DVL2 Segment polarity protein dishevelled homolog DVL-2, Homo sapiens [O14641] (entries 1 to 205 of 410)

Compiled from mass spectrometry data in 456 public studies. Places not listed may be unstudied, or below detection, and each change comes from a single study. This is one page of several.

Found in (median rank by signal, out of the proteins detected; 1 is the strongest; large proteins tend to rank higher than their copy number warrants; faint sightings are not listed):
soleus muscle [no. 400 of 5800 (1 study)]
naive B cells [no. 800 of 1800 (1 study)]
JHOC-5 cells [no. 1600 of 6900 (2 studies, 880 to 2200)]
urothelial cells (Homo sapiens with BK polyomavirus) [no. 1700 of 7500 (1 study)]
ES-2 cells [no. 1400 of 4800 (1 study)]
urothelial cells [no. 1700 of 7500 (1 study)]
NIH:OVCAR-3 cells [no. 1600 of 4900 (1 study)]
CD8+ T cells [no. 1000 of 2100 (1 study)]
aortic smooth muscle cells [no. 1600 of 5300 (1 study)]
cancer cell lines [no. 2000 of 7300 (1 study)]
brain organoids (Homo sapiens with Oropouche virus) [no. 1700 of 5200 (1 study)]
IGROV1 cells [no. 1700 of 5200 (1 study)]
BT-549 cells [no. 2100 of 7000 (3 studies, 1800 to 2600)]
monocytes [no. 1200 of 2300 (1 study)]
Hs 578T cells [no. 2000 of 5500 (1 study)]
MEL202 R625G-DEG cells [no. 2400 of 7900 (1 study)]
prostate tumor xenograft [no. 1000 of 1500 (1 study)]
MO3.13 cells [no. 1200 of 2000 (1 study)]
GSC456 glioblastoma stem cells [no. 2300 of 7000 (1 study)]
MAST109 cells [no. 2600 of 8700 (1 study)]
OVSAHO cells [no. 2000 of 5000 (1 study)]
HFFF2 cells [no. 2400 of 6700 (1 study)]
embryoid bodies [no. 2500 of 7200 (1 study)]
LM2 cells [no. 2500 of 7400 (1 study)]
SK-MEL-2 cells [no. 2400 of 6600 (1 study)]
hESC-derived organoids [no. 2500 of 7200 (1 study)]
A2780 cells [no. 2600 of 7300 (3 studies, 1400 to 2900)]
granulosa cells [no. 2000 of 4600 (1 study)]
foreskin fibroblasts [no. 2600 of 7200 (1 study)]
CaOV3 cells [no. 2200 of 5000 (1 study)]
HEK293 cells [no. 2600 of 7100 (30 studies, middle half 2200 to 2900)]
fibroblasts (Homo sapiens with Murine respirovirus) [no. 2600 of 7300 (1 study)]
SK-OV-3 cells [no. 2100 of 4900 (1 study)]
KCNR cells [no. 2900 of 8700 (1 study)]
A-498 cells [no. 2700 of 7400 (1 study)]
embryonic stem cells [no. 3000 of 9000 (3 studies, 2600 to 3900)]
neural progenitor cells [no. 2700 of 7500 (2 studies, 2600 to 2900)]
LS180 cells [no. 3300 of 11000 (1 study)]
KBM-7 cells [no. 2800 of 7500 (1 study)]
renal proximal tubular epithelial cells [no. 2800 of 7500 (1 study)]
iPSC-derived cardiac cells [no. 2600 of 6800 (1 study)]
1321N1 cells [no. 3300 of 11000 (1 study)]
Flp-In 293 cells [no. 2800 of 7700 (1 study)]
stem cell-derived cerebral organoids [no. 2400 of 5600 (1 study)]
renal proximal tubular epithelial cells (Homo sapiens with BK polyomavirus) [no. 2800 of 7500 (1 study)]
lentoid bodies [no. 3000 of 8700 (1 study)]
RC-K8 cells [no. 2900 of 7800 (1 study)]
giant cell tumor of bone cells [no. 2800 of 7000 (1 study)]
Mast97 cells [no. 3100 of 8700 (1 study)]
B cells [no. 2300 of 4400 (2 studies, 870 to 3600)]
iPSC-derived astrocytes (Homo sapiens with JC polyomavirus) [no. 3000 of 7600 (1 study)]
KURAMOCHI cells [no. 2400 of 5100 (1 study)]
MRC-5 cells [no. 2600 of 5900 (1 study)]
jejunal enteroids [no. 2800 of 6700 (1 study)]
SNU-387 cells [no. 2800 of 6300 (2 studies, 950 to 4600)]
pluripotent stem cell-derived neurons [no. 2200 of 4100 (1 study)]
head and neck squamous cell carcinoma tumor [no. 3300 of 9200 (1 study)]
A549-hACE2 cells (Homo sapiens with Severe acute respiratory syndrome coronavirus 2) [no. 2900 of 6700 (1 study)]
Hep3B2.1-7 cells [no. 2900 of 6600 (1 study)]
mesenchymal stem cells [no. 2900 of 6900 (2 studies, 1600 to 4200)]
HEK293 Flp-In cells [no. 3300 of 8400 (1 study)]
SaOS-2 cells [no. 3000 of 7000 (1 study)]
A549-hACE2 cells [no. 2900 of 6700 (1 study)]
BJ-5ta cells [no. 2900 of 6400 (1 study)]
A549-ACE2 cells (Homo sapiens with Severe acute respiratory syndrome-related coronavirus) [no. 2700 of 5700 (1 study)]
PNT1A cells [no. 2600 of 5300 (1 study)]
trophectoderm-like cells [no. 3400 of 8600 (1 study)]
MDA-MB-231 cells [no. 2900 of 6200 (17 studies, middle half 2600 to 3700)]
LX-2 cells [no. 3100 of 7300 (2 studies, 2800 to 3400)]
HAP1 cells [no. 3100 of 7100 (8 studies, middle half 2800 to 3500)]
neural stem cells [no. 3400 of 8400 (2 studies, 3100 to 3600)]
CHME3 cells [no. 2300 of 3800 (1 study)]
HEK293T cells [no. 2800 of 5800 (29 studies, middle half 2500 to 3400)]
AC16 cells [no. 3000 of 6500 (2 studies, 2500 to 3500)]
SCC13 cells [no. 2500 of 4400 (1 study)]
MRC-5 cells (Homo sapiens with Simian adenovirus Y25 with Severe acute respiratory syndrome coronavirus 2) [no. 2900 of 5900 (1 study)]
pluripotent stem cells [no. 2800 of 5600 (1 study)]
cultured adipocytes [no. 2900 of 6000 (1 study)]
Ishikawa cells [no. 3100 of 6800 (1 study)]
osteosarcoma cells [no. 3200 of 7100 (1 study)]
UM-UC-3 cells [no. 2700 of 5200 (1 study)]
MOLT-4 cells [no. 2700 of 5000 (1 study)]
HCT116 cells [no. 3100 of 6700 (18 studies, middle half 2600 to 3700)]
RKO cells [no. 3000 of 6100 (6 studies, 2100 to 3700)]
DAOY cells [no. 3000 of 5900 (2 studies)]
HMEC-1 cells [no. 2300 of 3300 (1 study)]
A549 cells (Homo sapiens with Influenza A virus) [no. 3600 of 8600 (3 studies, 3300 to 4600)]
C-28/I2 cells [no. 2400 of 3800 (1 study)]
bladder cancer cell lines [no. 2700 of 4900 (1 study)]
iPSC-derived midbrain progenitor cells [no. 3200 of 6700 (1 study)]
cerebral organoids [no. 3400 of 7500 (3 studies, 2600 to 4200)]
MD55A3 cells [no. 3400 of 7700 (1 study)]
T24 cells [no. 3500 of 7700 (2 studies, 3300 to 3700)]
TIG-3 cells [no. 3200 of 6700 (1 study)]
differentiated neural progenitor cells [no. 3000 of 5900 (1 study)]
induced pluripotent stem cells [no. 3500 of 7800 (11 studies, middle half 3000 to 3900)]
SNU-423 cells [no. 3200 of 6600 (1 study)]
Jurkat cells [no. 3400 of 7100 (10 studies, middle half 3100 to 4200)]
DLD-1 cells [no. 3500 of 7800 (4 studies, 3000 to 4700)]
NALM-6 cells [no. 3600 of 8100 (1 study)]
MCF-7 cells [no. 3400 of 7200 (9 studies, middle half 3100 to 4200)]
COR-L24 cells [no. 3700 of 8500 (1 study)]
A549-ACE2 cells [no. 3100 of 5700 (3 studies, 2700 to 4300)]
SUM159PT cells [no. 3500 of 7200 (1 study)]
SW480 cells [no. 3500 of 7400 (6 studies, 2600 to 4100)]
midbrain organoids [no. 3200 of 6300 (1 study)]
A549-ACE2 cells (Homo sapiens with Severe acute respiratory syndrome coronavirus 2) [no. 3100 of 5700 (3 studies, 2800 to 4400)]
kidney tubular epithelial cells [no. 3900 of 9200 (1 study)]
retinal pigment epithelium [no. 3400 of 7100 (1 study)]
NB1 cells [no. 3700 of 8300 (2 studies, 3600 to 3900)]
OVCAR-8 cells [no. 3300 of 6300 (2 studies, 2700 to 3800)]
glioblastoma cells [no. 3800 of 8700 (2 studies, 3100 to 4600)]
AC16 cells (Homo sapiens with Severe acute respiratory syndrome coronavirus 2) [no. 2700 of 4400 (1 study)]
skin fibroblasts [no. 3100 of 5700 (3 studies, 3000 to 5900)]
SK-MEL-28 cells [no. 4300 of 11000 (1 study)]
PANC-1 cells [no. 3500 of 7200 (4 studies, 2900 to 4300)]
tumor [no. 3300 of 6200 (1 study)]
fibroblasts [no. 3500 of 7000 (4 studies, 2700 to 4700)]
iPSC-derived myoblasts [no. 3200 of 5700 (1 study)]
Merkel cell carcinoma xenograft tumor (Homo sapiens with Mus musculus) [no. 4300 of 11000 (1 study)]
SH-SY5Y cells [no. 3600 of 7500 (11 studies, middle half 2800 to 4100)]
A549 cells [no. 3600 of 7400 (15 studies, middle half 3100 to 4100)]
HFF-1 cells [no. 3400 of 6500 (2 studies, 2800 to 4000)]
T-ALL cells [no. 3600 of 7500 (1 study)]
iPSC-derived cardiomyocytes [no. 3400 of 6400 (4 studies, 2300 to 4100)]
293T cells (Homo sapiens with Severe acute respiratory syndrome coronavirus 2) [no. 3700 of 7600 (1 study)]
293T cells [no. 3700 of 7600 (1 study)]
KM12SM cells [no. 3500 of 6700 (1 study)]
HLE-B3 cells [no. 2900 of 4600 (1 study)]
NCI-H1975 cells [no. 3800 of 7900 (1 study)]
T47D cells [no. 3200 of 5800 (2 studies, 3200 to 3300)]
HK-2 cells (Homo sapiens with Severe acute respiratory syndrome coronavirus 2) [no. 2800 of 4300 (1 study)]
naive pluripotent stem cells [no. 2800 of 4300 (1 study)]
osteoblasts [no. 3600 of 7100 (1 study)]
HaCaT cells [no. 3900 of 8400 (3 studies, 3700 to 4800)]
N/TERT keratinocytes [no. 2900 of 4700 (1 study)]
SNU-C5 cells (Homo sapiens with Escherichia coli) [no. 4100 of 9100 (1 study)]
MFM223 and MDA-MB-231 cells [no. 3600 of 6900 (1 study)]
SNU-C5 cells [no. 3900 of 8000 (1 study)]
dental pulp stem cells [no. 2900 of 4400 (1 study)]
T-REx-293 cells [no. 3600 of 7100 (2 studies, 2800 to 4500)]
dermal microvascular endothelial cells [no. 3600 of 6700 (2 studies, 3100 to 4000)]
AML cells [no. 3500 of 6600 (1 study)]
Huh7 cells [no. 3800 of 7600 (7 studies, 3100 to 5400)]
HFFF2 cells (Homo sapiens with Human betaherpesvirus 5) [no. 3600 of 6800 (1 study)]
GAMG cells [no. 3700 of 7000 (2 studies, 3500 to 3900)]
A549 cells (Homo sapiens with Simian adenovirus Y25 with Severe acute respiratory syndrome coronavirus 2) [no. 3500 of 6400 (1 study)]
bronchial epithelial cells (Homo sapiens with Severe acute respiratory syndrome-related coronavirus) [no. 3300 of 5400 (1 study)]
skeletal muscle [no. 3200 of 5100 (1 study)]
NCI-H660 cells [no. 4300 of 9500 (1 study)]
MDA-MB-468 cells [no. 4600 of 11000 (1 study)]
T2 cells [no. 3100 of 4700 (1 study)]
KM12C cells [no. 3700 of 6800 (1 study)]
bronchial epithelial cells [no. 3300 of 5500 (1 study)]
SW1990 cells [no. 3700 of 7000 (1 study)]
NCI-H292 cells [no. 3500 of 6000 (1 study)]
keratinocytes [no. 2900 of 4200 (1 study)]
QBI-293 cells [no. 3800 of 7000 (1 study)]
skin tumor [no. 3600 of 6500 (1 study)]
JeKo-1 cells [no. 3400 of 5500 (1 study)]
glioma stem cells [no. 4200 of 8500 (2 studies, 3800 to 4600)]
telencephalic organoids [no. 3500 of 5900 (1 study)]
A375 cells [no. 4100 of 8100 (3 studies, 3500 to 5100)]
cortical organoids [no. 3400 of 5400 (2 studies, 2800 to 3900)]
bronchial epithelial cells (Homo sapiens with Severe acute respiratory syndrome coronavirus 2) [no. 3300 of 5400 (1 study)]
HT-1080 cells [no. 4200 of 8500 (2 studies, 3600 to 4900)]
dermal fibroblasts [no. 3400 of 5400 (4 studies, 2300 to 5900)]
cholangiocytes [no. 4000 of 7500 (1 study)]
EA.hy926 cells [no. 4100 of 7900 (2 studies, 3000 to 5200)]
U2OS cells [no. 4000 of 7400 (5 studies, 2700 to 5100)]
pancreatic neuroendocrine neoplasm [no. 3900 of 7000 (1 study)]
EGI-1 cells [no. 3500 of 5800 (1 study)]
SEM cells [no. 4200 of 8100 (1 study)]
iPSC-derived dopaminergic neurons [no. 4400 of 8800 (1 study)]
H4 cells [no. 3300 of 5100 (1 study)]
colon organoids [no. 4000 of 7500 (1 study)]
NCI-H2030 cells [no. 3500 of 5600 (2 studies, 3400 to 3600)]
bone marrow mesenchymal stem cells [no. 3900 of 7100 (1 study)]
SW620 cells [no. 3900 of 6800 (3 studies, 2900 to 4000)]
AGS cells [no. 3800 of 6400 (2 studies, 3600 to 4000)]
Huh7 cells (Homo sapiens with SARS coronavirus) [no. 3800 of 6500 (1 study)]
cancer-associated fibroblasts [no. 3900 of 6700 (2 studies, 3400 to 4300)]
OECM-1 cells [no. 3900 of 6700 (1 study)]
HFFF-TERT fibroblasts (Homo sapiens with Human betaherpesvirus 5) [no. 4000 of 7000 (2 studies, 3900 to 4100)]
NCI-H929 cells [no. 4400 of 8500 (1 study)]
cervical squamous cell carcinoma cells [no. 3800 of 6300 (1 study)]
OCI-Ly1 cells [no. 4300 of 7900 (1 study)]
HMC3 cells [no. 4300 of 8100 (2 studies, 3800 to 4800)]
BT-474 cells [no. 4200 of 7300 (2 studies, 3300 to 5000)]
NCI-H23 cells [no. 3800 of 6100 (2 studies, 2000 to 5600)]
prostate cancer cells [no. 4500 of 8400 (2 studies, 4200 to 4700)]
LNCaP AI cells [no. 4000 of 6700 (1 study)]
articular chondrocytes [no. 4200 of 7200 (1 study)]
iPSC-derived neuronal cells [no. 4300 of 7600 (1 study)]
induced neurons [no. 4300 of 7600 (3 studies, 2200 to 4400)]
sperm [no. 3500 of 5000 (1 study)]
HUVEC [no. 4500 of 8500 (3 studies, 4300 to 5100)]
MOLM-13 cells [no. 4000 of 6600 (2 studies, 2600 to 5400)]
HUVEC-CS cells [no. 3800 of 5900 (1 study)]
K562 cells [no. 4300 of 7500 (8 studies, middle half 3900 to 4600)]
HaCaT cells (Homo sapiens with Human alphaherpesvirus 1) [no. 3800 of 5800 (1 study)]
ovarian clear cell carcinoma cells [no. 3900 of 6100 (1 study)]
ovarian tumor [no. 4300 of 7300 (3 studies, 3800 to 5000)]
fibroblasts (Homo sapiens with human cytomegalovirus) [no. 4100 of 6600 (1 study)]
bone marrow mesenchymal stromal cells [no. 3900 of 5800 (1 study)]